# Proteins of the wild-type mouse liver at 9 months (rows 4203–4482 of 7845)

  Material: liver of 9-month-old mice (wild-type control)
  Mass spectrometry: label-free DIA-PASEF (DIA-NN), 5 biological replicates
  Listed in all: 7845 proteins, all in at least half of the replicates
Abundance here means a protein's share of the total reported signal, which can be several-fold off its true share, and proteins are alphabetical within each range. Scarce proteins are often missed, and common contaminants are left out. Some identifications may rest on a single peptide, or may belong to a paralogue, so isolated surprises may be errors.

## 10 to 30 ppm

| Symbol | Name |
| --- | --- |
| Aatf | Protein AATF |
| Acmsd | 2-amino-3-carboxymuconate-6-semialdehyde decarboxylase |
| Adam17 | Disintegrin and metalloproteinase domain-containing protein 17 |
| Adamts1 | A disintegrin and metalloproteinase with thrombospondin motifs 1 |
| Ado | 2-aminoethanethiol dioxygenase |
| Ahnak2 | AHNAK nucleoprotein 2 |
| Akr1b8 | Aldose reductase-related protein 2 |
| Alkbh3 | Alpha-ketoglutarate-dependent dioxygenase alkB homolog 3 |
| Ankle2 | Ankyrin repeat and LEM domain-containing protein 2 |
| Ankrd28 | Serine/threonine-protein phosphatase 6 regulatory ankyrin repeat subunit A |
| Ankrd44 | Serine/threonine-protein phosphatase 6 regulatory ankyrin repeat subunit B |
| Aox2 | Aldehyde oxidase 2 |
| Aqp9 | Aquaporin-9 |
| Armc8 | Armadillo repeat-containing protein 8 |
| Arrb1 | Beta-arrestin-1 |
| Arrb2 | Beta-arrestin-2 |
| Ascc1 | Activating signal cointegrator 1 complex subunit 1 |
| Ascc2 | Activating signal cointegrator 1 complex subunit 2 |
| Atg2a | Autophagy-related protein 2 homolog A |
| Atg2b | Autophagy-related protein 2 homolog B |
| Atg4b | Cysteine protease ATG4B |
| Atp7b | Copper-transporting ATPase 2 |
| Avl9 | Late secretory pathway protein AVL9 homolog |
| B430319F04Rik | Uncharacterized protein |
| B4galt1 | Beta-1,4-galactosyltransferase 1 |
| Bcap29 | B-cell receptor-associated protein 29 |
| Bcas3 | BCAS3 microtubule associated cell migration factor |
| Bhmt2 | S-methylmethionine--homocysteine S-methyltransferase BHMT2 |
| Bltp3b | Bridge-like lipid transfer protein family member 3B |
| Bms1 | BMS1 homolog, ribosome assembly protein (Yeast) |
| Bod1l | Biorientation of chromosomes in cell division protein 1-like 1 |
| Bola3 | BolA-like protein 3 |
| Brd3 | Bromodomain-containing protein 3 |
| Brox | BRO1 domain-containing protein BROX |
| Btaf1 | B-TFIID TATA-box binding protein associated factor 1 |
| Bysl | Bystin |
| Cav1 | Caveolin-1 |
| Cbfb | Core-binding factor subunit beta |
| Cbx1 | Chromobox protein homolog 1 |
| Cc2d1b | Coiled-coil and C2 domain-containing protein 1B |
| Cd14 | Monocyte differentiation antigen CD14 |
| Cd163 | Scavenger receptor cysteine-rich type 1 protein M130 |
| Cd300lg | CMRF35-like molecule 9 |
| Cd68 | Macrosialin |
| Cdc123 | Translation initiation factor eIF2 assembly protein |
| Cdh11 | Cadherin-11 |
| Cdk19 | Cyclin-dependent kinase 19 |
| Cdk2 | Cyclin-dependent kinase 2 |
| Cdk9 | Cyclin-dependent kinase 9 |
| Cdkn1b | Cyclin-dependent kinase inhibitor 1B |
| Chmp7 | Charged multivesicular body protein 7 |
| Chuk | Inhibitor of nuclear factor kappa-B kinase subunit alpha |
| Clca3a1 | Calcium-activated chloride channel regulator 3A-1 |
| Clp1 | Polyribonucleotide 5'-hydroxyl-kinase Clp1 |
| Cnot10 | CCR4-NOT transcription complex subunit 10 |
| Cog8 | Conserved oligomeric Golgi complex subunit 8 |
| Commd5 | COMM domain-containing protein 5 |
| Cpeb2 | Cytoplasmic polyadenylation element-binding protein 2 |
| Crnkl1 | Crooked neck-like protein 1 |
| Csnk1d | Casein kinase I isoform delta |
| Ctcf | Transcriptional repressor CTCF |
| Ctps2 | CTP synthase 2 |
| Cux1 | Protein CASP |
| Cyb5r1 | NADH-cytochrome b5 reductase 1 |
| Cybc1 | Cytochrome b-245 chaperone 1 |
| Cyp4a12b | Cytochrome P450 4A12B |
| Dab2 | Disabled homolog 2 |
| Daglb | Diacylglycerol lipase-beta |
| Dbr1 | Lariat debranching enzyme |
| Dcun1d2 | DCN1-like protein 2 |
| Ddx27 | Probable ATP-dependent RNA helicase DDX27 |
| Ddx56 | Probable ATP-dependent RNA helicase DDX56 |
| Degs1 | Sphingolipid delta(4)-desaturase DES1 |
| Dennd1a | DENN domain-containing protein 1A |
| Dennd5b | DENN domain-containing protein 5B |
| Dhrsx | Polyprenol dehydrogenase |
| Dhx16 | Pre-mRNA-splicing factor ATP-dependent RNA helicase DHX16 |
| Dhx38 | Pre-mRNA-splicing factor ATP-dependent RNA helicase PRP16 |
| Dnajc9 | DnaJ homolog subfamily C member 9 |
| Dnttip2 | Deoxynucleotidyltransferase terminal-interacting protein 2 |
| Dock11 | Dedicator of cytokinesis protein 11 |
| Dus3l | tRNA-dihydrouridine(47) synthase [NAD(P)(+)]-like |
| Dym | Dymeclin |
| Ebna1bp2 | Probable rRNA-processing protein EBP2 |
| Eef2k | Eukaryotic elongation factor 2 kinase |
| Egln1 | Egl nine homolog 1 |
| Eif2b1 | Translation initiation factor eIF2B subunit alpha |
| Enpp4 | Bis(5'-adenosyl)-triphosphatase enpp4 |
| Entpd1 | Ectonucleoside triphosphate diphosphohydrolase 1 |
| Esrp2 | Epithelial splicing regulatory protein 2 |
| Evi5 | Ecotropic viral integration site 5 protein |
| Exosc5 | Exosome complex component RRP46 |
| Gbp2 | Guanylate-binding protein 2 |
| Gbp6 | Guanylate-binding protein 6 |
| Gcc1 | GRIP and coiled-coil domain-containing protein 1 |
| Get4 | Golgi to ER traffic protein 4 homolog |
| Ggh | Gamma-glutamyl hydrolase |
| Git2 | ARF GTPase-activating protein GIT2 |
| Gls | Glutaminase kidney isoform, mitochondrial |
| Gm56451 | Predicted gene, 56451 |
| Gmds | GDP-mannose 4,6 dehydratase |
| Gng12 | Guanine nucleotide-binding protein G(I)/G(S)/G(O) subunit gamma-12 |
| Gp1ba | Platelet glycoprotein Ib alpha chain |
| Gpaa1 | GPI-anchor transamidase component GPAA1 |
| Gtf2b | Transcription initiation factor IIB |
| Gtf3c4 | General transcription factor 3C polypeptide 4 |
| Has1 | Hyaluronan synthase 1 |
| Hbb-y | Hemoglobin subunit epsilon-Y2 |
| Hck | Tyrosine-protein kinase HCK |
| Hdac6 | Protein deacetylase HDAC6 |
| Hnrnph3 | Heterogeneous nuclear ribonucleoprotein H3 |
| Hsbp1 | Heat shock factor-binding protein 1 |
| Hscb | Iron-sulfur cluster co-chaperone protein HscB |
| Hsdl1 | Inactive hydroxysteroid dehydrogenase-like protein 1 |
| Hspa12a | Heat shock 70 kDa protein 12A |
| Hspb6 | Heat shock protein beta-6 |
| Igkc | Immunoglobulin kappa constant |
| Ikbkg | NF-kappa-B essential modulator |
| Il1rap | Interleukin-1 receptor accessory protein |
| Isy1 | Pre-mRNA-splicing factor ISY1 homolog |
| Itga9 | Integrin alpha-9 |
| Lig1 | DNA ligase 1 |
| Lipt1 | Lipoyl amidotransferase LIPT1, mitochondrial |
| Lsm2 | U6 snRNA-associated Sm-like protein LSm2 |
| Lyve1 | Lymphatic vessel endothelial hyaluronic acid receptor 1 |
| Mark2 | Serine/threonine-protein kinase MARK2 |
| Mars2 | Methionine--tRNA ligase, mitochondrial |
| Mcm4 | DNA replication licensing factor MCM4 |
| Mcur1 | Mitochondrial calcium uniporter regulator 1 |
| Mdc1 | Mediator of DNA damage checkpoint protein 1 |
| Meak7 | MTOR-associated protein MEAK7 |
| Mertk | Tyrosine-protein kinase Mer |
| Mettl27 | Methyltransferase domain-containing protein |
| Mfap1a/Mfap1b | Microfibrillar-associated protein 1A |
| Mfge8 | Lactadherin |
| Mif4gd | MIF4G domain-containing protein |
| Mlkl | Mixed lineage kinase domain-like protein |
| Mob4 | MOB-like protein phocein |
| Msr1 | Macrophage scavenger receptor types I and II |
| Msrb1 | Methionine-R-sulfoxide reductase B1 |
| Myo18b | Myosin XVIIIb |
| Naaa | N-acylethanolamine-hydrolyzing acid amidase |
| Naip2 | Baculoviral IAP repeat-containing protein 1b |
| Nanp | N-acylneuraminate-9-phosphatase |
| Nbeal2 | Neurobeachin-like protein 2 |
| Ncdn | Neurochondrin |
| Ncf2 | Neutrophil cytosol factor 2 |
| Ndufaf5 | Arginine-hydroxylase NDUFAF5, mitochondrial |
| Nectin1 | Nectin-1 |
| Nfia | Nuclear factor 1 A-type |
| Nhp2 | H/ACA ribonucleoprotein complex subunit 2 |
| Nhsl3 | NHS-like protein 3 |
| Nmd3 | 60S ribosomal export protein NMD3 |
| Nol3 | Nucleolar protein 3 |
| Nsun4 | 5-cytosine rRNA methyltransferase NSUN4 |
| Nt5c3b | 7-methylguanosine phosphate-specific 5'-nucleotidase |
| Ntpcr | Cancer-related nucleoside-triphosphatase homolog |
| Nvl | Nuclear valosin-containing protein-like |
| Oard1 | ADP-ribose glycohydrolase OARD1 |
| P2rx4 | P2X purinoceptor 4 |
| Paf1 | RNA polymerase II-associated factor 1 homolog |
| Pawr | PRKC apoptosis WT1 regulator protein |
| Paxbp1 | PAX3- and PAX7-binding protein 1 |
| Pcf11 | Pre-mRNA cleavage complex 2 protein Pcf11 |
| Pdzd8 | PDZ domain-containing protein 8 |
| Peak1 | Inactive tyrosine-protein kinase PEAK1 |
| Pelp1 | Proline-, glutamic acid- and leucine-rich protein 1 |
| Phgdh | D-3-phosphoglycerate dehydrogenase |
| Pid1 | PTB-containing, cubilin and LRP1-interacting protein |
| Pigt | GPI-anchor transamidase component PIGT |
| Pik3c3 | Phosphatidylinositol 3-kinase catalytic subunit type 3 |
| Plcb4 | 1-phosphatidylinositol 4,5-bisphosphate phosphodiesterase |
| Plek | Pleckstrin |
| Plekha7 | Pleckstrin homology domain-containing family A member 7 |
| Pltp | Phospholipid transfer protein |
| Plvap | Plasmalemma vesicle-associated protein |
| Poldip3 | Polymerase delta-interacting protein 3 |
| Polr1a | DNA-directed RNA polymerase I subunit RPA1 |
| Polrmt | DNA-directed RNA polymerase, mitochondrial |
| Ppih | Peptidyl-prolyl cis-trans isomerase H |
| Ppp1r2 | Protein phosphatase inhibitor 2 |
| Ppwd1 | Peptidylprolyl isomerase domain and WD repeat-containing protein 1 |
| Prex1 | Phosphatidylinositol 3,4,5-trisphosphate-dependent Rac exchanger 1 protein |
| Prkd2 | Serine/threonine-protein kinase D2 |
| Prp4k | Serine/threonine-protein kinase PRP4 homolog |
| Ptdss1 | Phosphatidylserine synthase 1 |
| Ptpra | Receptor-type tyrosine-protein phosphatase alpha |
| Pum2 | Pumilio homolog 2 |
| Pus10 | tRNA pseudouridine synthase Pus10 |
| Pus7 | Pseudouridylate synthase 7 homolog |
| Pxdn | Peroxidasin homolog |
| Pycard | Apoptosis-associated speck-like protein containing a CARD |
| Pycr2 | Pyrroline-5-carboxylate reductase 2 |
| Q9D9H8 | Mitochondrial protein C2orf69 homolog |
| Rab22a | Ras-related protein Rab-22A |
| Ralgapb | Ral GTPase-activating protein subunit beta |
| Rbbp6 | E3 ubiquitin-protein ligase RBBP6 |
| Rbks | Ribokinase |
| Rbm42 | RNA-binding protein 42 |
| Rbmxl1 | RNA binding motif protein, X-linked-like-1 |
| Rgl3 | Ral guanine nucleotide dissociation stimulator-like 3 |
| Rhog | Rho-related GTP-binding protein RhoG |
| Rnf40 | E3 ubiquitin-protein ligase BRE1B |
| Rpl22l1 | Ribosomal protein eL22-like 1 |
| Rps6kb2 | Ribosomal protein S6 kinase beta-2 |
| Rrp9 | U3 small nucleolar RNA-interacting protein 2 |
| Samd9l | Sterile alpha motif domain-containing protein 9-like |
| Sat2 | Thialysine N-epsilon-acetyltransferase |
| Sec14l3 | SEC14-like 3 (S. cerevisiae) |
| Secisbp2l | Selenocysteine insertion sequence-binding protein 2-like |
| Septin10 | Septin-10 |
| Serpina3n | Serine protease inhibitor A3N |
| Serpinf1 | Pigment epithelium-derived factor |
| Sgcg | Gamma-sarcoglycan |
| Slc25a35 | Solute carrier family 25 member 35 |
| Slc25a44 | Solute carrier family 25 member 44 |
| Slc30a7 | Zinc transporter 7 |
| Slc43a1 | Large neutral amino acids transporter small subunit 3 |
| Slc9a6 | Sodium/hydrogen exchanger 6 |
| Slco2a1 | Solute carrier organic anion transporter family member 2A1 |
| Smarca2 | SWI/SNF-related matrix-associated actin-dependent regulator of chromatin subfamily A member 2 |
| Smarcc1 | SWI/SNF complex subunit SMARCC1 |
| Snrpb2 | U2 small nuclear ribonucleoprotein B'' |
| Specc1l | Cytospin-A |
| Stmn1 | Stathmin |
| Stxbp1 | Syntaxin-binding protein 1 |
| Sumf2 | Inactive C-alpha-formylglycine-generating enzyme 2 |
| Supt4h1a/Supt4h1b | Transcription elongation factor SPT4-A |
| Syne2 | Nesprin-2 |
| Tbc1d13 | TBC1 domain family member 13 |
| Tbc1d2b | TBC1 domain family member 2B |
| Tbk1 | Serine/threonine-protein kinase TBK1 |
| Tdrd7 | Tudor domain-containing protein 7 |
| Tgoln1 | Trans-Golgi network integral membrane protein 1 |
| Thoc3 | THO complex subunit 3 |
| Thoc5 | THO complex subunit 5 homolog |
| Thyn1 | Thymocyte nuclear protein 1 |
| Timm23 | Mitochondrial import inner membrane translocase subunit Tim23 |
| Tmem102 | Transmembrane protein 102 |
| Tmem120a | Transmembrane protein 120A |
| Tmem38b | Trimeric intracellular cation channel type B |
| Tmem41b | Transmembrane protein 41B |
| Tnrc6b | Trinucleotide repeat-containing gene 6B protein |
| Tprkb | EKC/KEOPS complex subunit Tprkb |
| Trak1 | Trafficking kinesin-binding protein 1 |
| Trappc6b | Trafficking protein particle complex subunit 6B |
| Trappc9 | Trafficking protein particle complex subunit 9 |
| Triap1 | TP53-regulated inhibitor of apoptosis 1 |
| Trim56 | E3 ubiquitin-protein ligase TRIM56 |
| Trmt61a | tRNA (adenine(58)-N(1))-methyltransferase catalytic subunit TRMT61A |
| Txlng | Gamma-taxilin |
| Txnrd3 | Thioredoxin reductase 3 |
| Ubxn7 | UBX domain-containing protein 7 |
| Uhrf1 | E3 ubiquitin-protein ligase UHRF1 |
| Upp2 | Uridine phosphorylase 2 |
| Urm1 | Ubiquitin-related modifier 1 |
| Vamp7 | Vesicle-associated membrane protein 7 |
| Vps52 | Vacuolar protein sorting-associated protein 52 homolog |
| Vrk1 | Serine/threonine-protein kinase VRK1 |
| Vrk3 | Serine/threonine-protein kinase VRK3 |
| Wapl | Wings apart-like protein homolog |
| Wdfy3 | WD repeat and FYVE domain-containing protein 3 |
| Wdr12 | Ribosome biogenesis protein WDR12 |
| Wdr36 | WD repeat domain 36 |
| Wdr5 | WD repeat-containing protein 5 |
| Wdr73 | Integrator complex assembly factor WDR73 |
| Wdr82 | WD repeat-containing protein 82 |
| Wdtc1 | WD and tetratricopeptide repeats protein 1 |
| Yif1a | Protein YIF1A |
| Ythdf2 | YTH domain-containing family protein 2 |
| Zc3h14 | Zinc finger CCCH domain-containing protein 14 |
| Zc3h18 | Zinc finger CCCH domain-containing protein 18 |
| Zdhhc5 | Palmitoyltransferase ZDHHC5 |
| Zfpl1 | Zinc finger protein-like 1 |
| Znf598 | E3 ubiquitin-protein ligase ZNF598 |

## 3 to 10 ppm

| Symbol | Description |
| --- | --- |
| Atp4a | Potassium-transporting ATPase alpha chain 1 |
| Papss1 | Bifunctional 3'-phosphoadenosine 5'-phosphosulfate synthase 1 |
| Pcif1 | mRNA (2'-O-methyladenosine-N(6)-)-methyltransferase |
| Plcb1 | 1-phosphatidylinositol 4,5-bisphosphate phosphodiesterase beta-1 |
| Sptlc2 | Serine palmitoyltransferase 2 |